Title: Tyrosine-protein kinase receptor TYRO3 (TYRO3), Homo sapiens [Q06418]

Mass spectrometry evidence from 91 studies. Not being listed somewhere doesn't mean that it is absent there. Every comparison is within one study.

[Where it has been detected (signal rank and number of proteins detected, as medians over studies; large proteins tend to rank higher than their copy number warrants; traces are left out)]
glomeruli: rank 1000 of 4000 (2 studies, 730 to 1300)
cerebrospinal fluid: rank 560 of 1100 (12 studies, middle half 480 to 670)
urine: rank 710 of 1500 (7 studies, 490 to 1400)
glomerulus: rank 920 of 1900 (3 studies, 650 to 1900)
hESC-derived organoids: rank 2300 of 7200 (1 study)
kidney organoids: rank 2000 of 4200 (1 study)
COR-L24 cells: rank 3700 of 8500 (1 study)
induced hepatocytes: rank 3200 of 5900 (1 study)
prefrontal cortex: rank 4000 of 8500 (1 study)
cerebral cortex: rank 3600 of 6200 (2 studies, 3300 to 3900)
Caco-2 cells: rank 3600 of 5200 (1 study)
germinal vesicle oocytes: rank 3900 of 6000 (1 study)
Flp-In 293 cells: rank 4500 of 7700 (1 study)
white matter: rank 4300 of 6900 (1 study)
induced pluripotent stem cells: rank 4700 of 8000 (7 studies, 2500 to 5300)
Huh7 cells (Homo sapiens with SARS coronavirus): rank 4200 of 6500 (1 study)
D283 Med cells: rank 5200 of 9600 (1 study)
embryoid bodies: rank 5200 of 9500 (1 study)
K029A cells: rank 4500 of 6600 (1 study)
iPSC-derived cardiomyocytes: rank 5100 of 8600 (2 studies, 3700 to 6600)
trophectoderm-like cells: rank 5200 of 8600 (1 study)
embryonic stem cells: rank 5100 of 7900 (2 studies, 4200 to 5900)
Huh7 cells: rank 5100 of 7600 (3 studies, 4400 to 5400)
Huh7 cells (Homo sapiens with Severe acute respiratory syndrome coronavirus 2): rank 5100 of 7600 (1 study)
lentoid bodies: rank 5600 of 8700 (1 study)
HepG2 cells: rank 5400 of 8200 (1 study)
renal proximal tubular epithelial cells: rank 5300 of 7500 (1 study)
1321N1 cells: rank 6600 of 11000 (1 study)
SK-MEL-28 cells: rank 6900 of 11000 (1 study)
HEK293 cells: rank 7300 of 11000 (1 study)

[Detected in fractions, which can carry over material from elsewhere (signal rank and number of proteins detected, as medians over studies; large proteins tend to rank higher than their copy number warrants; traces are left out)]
spinal cord, synaptoneurosomes: rank 360 of 5500 (1 study)
HaCaT cells, cell surface: rank 210 of 1100 (1 study)
N/TERT keratinocytes, cell surface: rank 470 of 2800 (1 study)
HF-TERT fibroblasts, cell surface (Homo sapiens with human cytomegalovirus): rank 420 of 1700 (1 study)
PANC-1 cells, cell surface: rank 430 of 1400 (1 study)
Jurkat cells, extracellular vesicles: rank 850 of 3600 (1 study)

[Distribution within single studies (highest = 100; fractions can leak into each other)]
thyroid cancer cells 100, soft tissue cancer cell lines 73, autonomic ganglia cancer cell lines 63, pleura cancer cell lines 59, down to kidney cancer cell lines 55
HCC1599 cells 100, BT-549 cells 99, HCC2157 cells 82, MDA-MB-453 cells 59, down to SUM185PE cells 37
COG-LL-317 cells 100, KARPAS-45 cells 93, 697 cells 78, REH cells 76, down to TALL-104 cells 13
COR-L24 cells 100, SU.86.86 cells 1
fractions of neural stem cells: nucleus 100, whole 57, cytosol 50
fractions of HEK293T cells: SEC61b-positive ER membrane vesicles 100, microsomes 68, whole 36

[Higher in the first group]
human Huh7 hepatoma cells | 10 mM FAC vs untreated | 2× (n=4)
human Huh7 hepatoma cells | 10 mM FAC with copper vs untreated | 1.7× (n=4)
human induced pluripotent stem cells 201B7 vs human dermal fibroblasts HDF1388 in culture | iPSC 201B7 vs parental dermal fibroblasts | quantified only in iPSC (n=3)
human Ff-I01 iPSCs differentiated into hepatocyte-like cells in 2D culture | day 7 of differentiation vs day 0 iPSCs | 2.5× (n=3)
human Ff-I01 iPSCs differentiated into hepatocyte-like cells in 2D culture | day 9 of differentiation vs day 0 iPSCs | 2× (n=3)
human Ff-I01 iPSCs differentiated into hepatocyte-like cells in 2D culture | day 11 of differentiation vs day 0 iPSCs | 1.8× (n=3)
human Ff-I01 iPSCs differentiated into hepatocyte-like cells in 2D culture | day 13 of differentiation vs day 0 iPSCs | 2.7× (n=3)
human Ff-I01 iPSCs differentiated into hepatocyte-like cells in 2D culture | day 17 of differentiation vs day 0 iPSCs | 2.2× (n=2)
lysosomes isolated by Lyso-IP from human K562 CRISPRi cells (total lysosomal extract) | MYLIP knockdown vs non-targeting control | 1.7× (n=3)
lysosomes isolated by Lyso-IP from human K562 CRISPRi cells (total lysosomal extract) | ATP6V1E1 knockdown vs non-targeting control | 2.5× (n=3)
human MCF7 breast cancer cells | tamoxifen-resistant (TAMR) vs parental, both serum-starved and unstimulated | 2.2× (n=3)
human MDA-MB-231 breast cancer cells | palbociclib (7 days) vs DMSO, in serum-containing medium | 1.8× (n=2)
human ReNcell neural stem cells differentiated into neurons | day 8 vs day 0 of neuronal induction, 2D culture | 1.7× (n=2)
human ReNcell neural stem cells differentiated into neurons | day 8 vs day 0 of neuronal induction, 3D culture | 1.4× (n=2)
human ReNcell neural stem cells differentiated into neurons | day 18 vs day 0 of neuronal induction, 3D culture | 1.7× (n=2)

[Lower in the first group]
human ALL-SIL T-cell acute lymphoblastic leukemia cells | triciribine (6 h) vs DMSO (6 h) | 1.4× (n=4)
human Caco-2 cells | TNFa-mix vs untreated | 2× (n=6)
cerebrospinal fluid from human donors | 0.1% blood spike-in vs no blood | 2× (n=4)
cerebrospinal fluid from human patients | subarachnoid hemorrhage vs control | 2.3× (n=4)
embryoid bodies differentiated from human hi12 iPSCs vs human hi12 induced pluripotent stem cells | embryoid bodies vs iPSCs | 3.7× (n=3)
embryoid bodies differentiated from human H9 embryonic stem cells vs human H9 embryonic stem cells | embryoid body differentiation vs undifferentiated stem cells | 1.4× (n=3)
embryoid bodies differentiated from human HS980 embryonic stem cells vs human HS980 embryonic stem cells | embryoid body differentiation vs undifferentiated stem cells | 1.4× (n=3)
human HEK293 wild-type cells | hypoxia (1% O2, 1 week) vs normoxia (21% O2) | 3.4× (n=3)
human HFFF-TERT fibroblasts, cell-surface glycoprotein enrichment | vaccinia virus infection (18 h) vs mock | 2.4× (n=2)
proliferative early-passage human IMR90 lung fibroblasts | Inflachromene (5 days) vs untreated | quantified only in untreated (n=3)
proliferative early-passage human IMR90 lung fibroblasts | DMAG-17 (3 days) vs untreated | 4.9× (n=3)
proliferative early-passage human IMR90 lung fibroblasts | hydrogen peroxide (2 h, lysed 24 h later) vs untreated | 2.1× (n=3)
human hiPSC-derived Ngn2-induced neurons vs human hiPSCs | Ngn2-induced neurons (18 days) vs hiPSCs | quantified only in hiPSC (n=2)
H9 human embryonic stem cells differentiating into induced neurons by NGN2 induction | day 1 vs day 0 of neuronal differentiation | 1.7× (n=2)
H9 human embryonic stem cells differentiating into induced neurons by NGN2 induction | day 2 vs day 0 of neuronal differentiation | 2.3× (n=2)
H9 human embryonic stem cells differentiating into induced neurons by NGN2 induction | day 4 vs day 0 of neuronal differentiation | 2.8× (n=2)
H9 human embryonic stem cells differentiating into induced neurons by NGN2 induction | day 6 vs day 0 of neuronal differentiation | 3.9× (n=2); this study has 3 more such comparisons
human iPSC-derived cells carrying doxycycline-inducible NGN2, cultured feeder-free | day 7 of neuronal induction vs undifferentiated iPSCs | quantified only in iPSC (n=3)
human iPSC-derived cells carrying doxycycline-inducible NGN2, cultured feeder-free | day 14 of neuronal induction vs undifferentiated iPSCs | quantified only in iPSC (n=3)
human iPSC-derived cardiomyocytes | day 60 vs day 5 of maturation, wild type | quantified only in WT day 5 (n=3)
human iPSC-derived cardiomyocytes | day 60 vs day 5 of maturation, cTnC D65A mutant | quantified only in D65A day 5 (n=3)
human induced pluripotent stem cells differentiated into keratinocytes in culture | day 17 of differentiation vs day 0 | 1.9× (n=5)
human KOLF2.1J iPSCs differentiated into neurons in culture | day 3 of neuronal differentiation vs undifferentiated iPSCs | 4.6× (n=5)
human KOLF2.1J iPSCs differentiated into neurons in culture | day 7 of neuronal differentiation vs undifferentiated iPSCs | quantified only in day 0 (n=5)
human KOLF2.1J iPSCs differentiated into neurons in culture | day 14 of neuronal differentiation vs undifferentiated iPSCs | 8.9× (n=5)
human KOLF2.1J iPSCs differentiated into neurons in culture | day 21 of neuronal differentiation vs undifferentiated iPSCs | 6.6× (n=5)
human KOLF2.1J iPSCs differentiated into neurons in culture | day 28 of neuronal differentiation vs undifferentiated iPSCs | 10× (n=5)
human K029A melanoma cells | chronic BRAF-inhibitor resistant vs parental, both DMSO-treated | 2.5× (n=3)
kidney organoids differentiated from human induced pluripotent stem cells | day 34 vs day 22 of differentiation | 4× (n=3)
early-stage non-small cell lung cancer tumours | large cell neuroendocrine carcinoma vs adenocarcinoma | 1.5× (n=10)
extracellular vesicles secreted by human MOLM-14 acute myeloid leukemia cells | 100 nM crenolanib vs DMSO control | 2.6× (n=3)
extracellular vesicles secreted by human MOLM-14 acute myeloid leukemia cells | 10 nM crenolanib plus 50 nM HPI-1 vs DMSO control | 2.2× (n=3)
human PC3 cells | compound T (48 h) vs DMSO | 2.7× (n=3)
in vitro differentiated human SGBS adipocytes | rosiglitazone vs DMSO (8 days) | 2.6× (n=3)
in vitro differentiated human SGBS adipocytes | 10 µM TBBPA vs DMSO (8 days) | 3.8× (n=4)
in vitro differentiated human SGBS adipocytes | 10 µM TBBPS vs DMSO (8 days) | 1.9× (n=4)
in vitro differentiated human SGBS adipocytes | 10 µM TCBPA vs DMSO (8 days) | 2× (n=4)
human naive pluripotent stem cells differentiated in 2D culture toward trophectoderm | 2% DMSO vs N2B27 medium without DMSO | 1.7×
urine of people in living kidney transplantation | recipients 4 weeks after transplantation vs donors before transplantation | 2.3× (n=23)

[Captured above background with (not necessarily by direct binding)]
cell surface of human 293T cells | biotinylated glycoproteins vs non-biotinylated background, parental cells | 79× (n=4)
XO44 probe pull-downs from human HEK293T cells | XO44 probe pull-down vs no-probe control | quantified only in Probe only (n=2)
XO44 kinase-probe pull-downs from human HEK293T cells | XO44 probe vs no probe | quantified only in probe only (n=2)
XO44 probe pull-downs from human MV4-11 cells | 1 µM XO44 probe vs no probe (DMSO only) | quantified only in Probe only (n=2)
streptavidin pull-downs from patient-derived glioblastoma culture U3017MG | surface-biotinylated capture vs control capture, hypoxia | quantified only in Surface hypoxia (n=3)

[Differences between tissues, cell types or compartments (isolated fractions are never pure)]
Homo sapiens cerebrospinal fluid | extracellular vesicles vs input CSF | 4.9× lower (n=2, technical repeats)
human HEK293T cells expressing cleavable epitope-tagged SEC61b | microsomes vs cell lysate | 1.8× higher (n=3)
human neural stem cells | nucleus vs whole cell input | 1.6× higher (n=4)
human neural stem cells | nucleus vs cytosol | 2× higher (n=4)

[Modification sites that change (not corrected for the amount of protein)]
S466 phosphorylation (Q06418): human BT-474 cells | 10% serum (10 min) vs untreated | 7.1× lower (n=4)
S794 and/or S799 phosphorylation (Q06418): differentiated human SGBS adipocytes at day 12 | 2 µM rosiglitazone vs solvent control | quantified only in rosiglitazone (n=4)
S869 phosphorylation (Q06418): human cardiac myocytes (HCM) in culture | 10% serum (10 min) vs untreated | 29× higher (n=4)
S869 phosphorylation (Q06418): human DLD-1 cells | 10% serum (10 min) vs untreated | 1.7× higher (n=4)
S869 phosphorylation (Q06418): human HCT116 cells | Salmonella infection (30 min) vs uninfected | 2.7× higher (n=3)
S869 phosphorylation (Q06418): human pluripotent stem cells differentiating into cerebral organoids | 4 days vs 0 min of differentiation | 1.4× lower (n=4)
S869 phosphorylation (Q06418): human pluripotent stem cells differentiating into cerebral organoids | 8 days vs 0 min of differentiation | 1.4× lower (n=4)
Y685 phosphorylation (Q06418): human OVCAR-8 ovarian cancer cells | brigatinib (2.5 µM, 24 h) vs untreated | 1.7× higher (n=3)
Y849 phosphorylation (Q06418): human BT-474 cells | 10% serum (10 min) vs untreated | 13× higher (n=4)
Y849 phosphorylation (Q06418): human DLD-1 cells | 10% serum (10 min) vs untreated | 3.9× higher (n=4)
Y849 phosphorylation (Q06418): human HepG2 cells | 10% serum (10 min) vs untreated | 13× higher (n=4)
Y849 phosphorylation (Q06418): human ML-1 cells | 10% serum (10 min) vs untreated | 9.1× higher (n=4)